== Prep, Prolyl endopeptidase in Rattus norvegicus ==

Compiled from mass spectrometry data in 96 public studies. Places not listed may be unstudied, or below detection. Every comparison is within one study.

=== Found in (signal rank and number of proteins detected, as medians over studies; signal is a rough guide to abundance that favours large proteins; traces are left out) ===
• neurointermediate lobe of pituitary: #470 of 7400 (2 studies, 460 to 480)
• primitive heart tube: #500 of 7100 (1 study)
• heart primordium: #620 of 7200 (1 study)
• INS-1 832/13 cells: #440 of 3200 (1 study)
• INS-1E cells: #620 of 6300 (2 studies, 310 to 940)
• cortical neurons: #460 of 3300 (2 studies)
• cardiac fibroblasts: #470 of 2800 (1 study)
• thymus: #560 of 3800 (1 study)
• PC12 cells: #550 of 3600 (3 studies, 410 to 860)
• lateral septum: #640 of 3800 (1 study)
• cardiomyocytes: #620 of 3500 (4 studies, 430 to 940)
• medial prefrontal cortex: #730 of 4500 (1 study)
• astrocytes: #680 of 3700 (1 study)
• INS-1 cells: #830 of 5000 (1 study)
• NR8383 cells: #730 of 3700 (2 studies, 520 to 930)
• frontal cortex: #920 of 5800 (2 studies, 800 to 1000)
• ovary: #600 of 2400 (1 study)
• R28 cells: #820 of 4200 (1 study)
• cultured neuronal cells: #1000 of 6300 (1 study)
• cerebrospinal fluid: #430 of 990 (1 study)
• NR8383 macrophages: #500 of 1300 (1 study)
• RCS cells: #830 of 3400 (1 study)
• hippocampus: #940 of 4200 (10 studies, middle half 820 to 1000)
• oligodendrocyte precursor cells: #860 of 3400 (1 study)
• heart ventricle: #690 of 2100 (1 study)
• trigeminal ganglion: #1100 of 4800 (1 study)
• lung: #1100 of 5100 (3 studies, 1100 to 1800)
• neocortex: #930 of 3300 (1 study)
• C6 cells: #610 of 1300 (1 study)
• cardiomyocyte-neuron co-culture: #840 of 2500 (1 study)
• cerebral cortex: #1100 of 3900 (1 study)
• skeletal muscle: #920 of 2600 (2 studies, 740 to 1100)
• spermatocytes: #1200 of 4300 (1 study)
• brain: #1100 of 3200 (7 studies, 290 to 1300)
• nucleus accumbens: #1500 of 5900 (2 studies, 940 to 2000)
• Sertoli cells: #1300 of 4400 (1 study)
• heart left ventricle: #1100 of 3300 (4 studies, 670 to 1400)
• visual cortex: #860 of 1900 (1 study)
• spermatids: #1300 of 4200 (1 study)
• medial amygdala: #1400 of 4500 (1 study)
• heart: #1400 of 4200 (9 studies, middle half 1200 to 1500)
• liver: #1300 of 3300 (12 studies, middle half 910 to 1700)
• muscle: #870 of 1400 (1 study)
• plantaris muscle: #780 of 1100 (1 study)
• spleen: #1200 of 2600 (1 study)
• primary hepatocytes: #1100 of 2200 (1 study)
• spinal cord: #1800 of 5500 (4 studies, 1300 to 3300)
• bone marrow mesenchymal stromal cells: #2100 of 7300 (1 study)
• cochlea: #1100 of 2000 (1 study)
• testis: #1500 of 2900 (3 studies, 1200 to 1900)
• urine: #1200 of 1900 (1 study)
• kidney: #2100 of 5100 (5 studies, 1600 to 2300)
• submandibular gland: #2000 of 4700 (1 study)
• prostate: #1800 of 3900 (1 study)
• cerebellum molecular layer: #2500 of 5100 (1 study)
• atrial cardiomyocytes: #2500 of 4400 (1 study)
• cerebellar white matter: #2800 of 4900 (1 study)
• glomerulus: #3400 of 6200 (1 study)
• kidney tubules: #3400 of 5900 (1 study)

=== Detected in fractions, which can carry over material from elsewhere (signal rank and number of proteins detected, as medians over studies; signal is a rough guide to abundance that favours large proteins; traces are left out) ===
• cultured neurons, membranes: #210 of 2300 (1 study)
• prefrontal cortex, cytosol: #170 of 1200 (2 studies, 160 to 170)
• prefrontal cortex, synaptosol: #160 of 850 (1 study)
• INS-1E cells, cytoplasm: #530 of 6800 (1 study)
• PC12 cells, culture medium: #420 of 1900 (1 study)
• cultured neuronal cells, culture medium: #700 of 2900 (1 study)
• frontal cortex, synaptosomes: #1100 of 6700 (1 study)
• hippocampus, synaptoneurosomes: #850 of 3800 (1 study)
• L6 myoblasts, membranes: #1400 of 6200 (1 study)

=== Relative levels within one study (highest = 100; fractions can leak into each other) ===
• skeletal muscle 100, brain 95, testis 55, lung 54, down to kidney 28
• skeletal muscle 100, lung 55, testis 55, kidney 44
• fractions of INS-1E cells: cytoplasm 100, whole 39, membranes 1, nucleus 1

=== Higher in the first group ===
• membrane-enriched fraction of rat L6 myoblast cell line differentiated into myotubes; 7-day myotubes vs undifferentiated myoblasts: 1.4-fold (n=3)

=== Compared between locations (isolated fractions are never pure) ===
• Rattus norvegicus INS-1E cells; cytoplasm vs total lysate: 1.9-fold higher (n=3)
• Rattus norvegicus INS-1E cells; membrane fraction vs total lysate: 38-fold lower (n=3)
• Rattus norvegicus INS-1E cells; nucleus vs total lysate: 31-fold lower (n=3)
• Rattus norvegicus; liver vs brain: 3-fold lower (n=8, technical repeats)
• Rattus norvegicus; skeletal muscle vs liver, both fresh frozen: 1.6-fold higher (n=4)
• Rattus norvegicus; skeletal muscle vs heart: 3.3-fold higher (n=8, technical repeats)
• Rattus norvegicus; leg muscle vs kidney: 2.5-fold higher (n=4)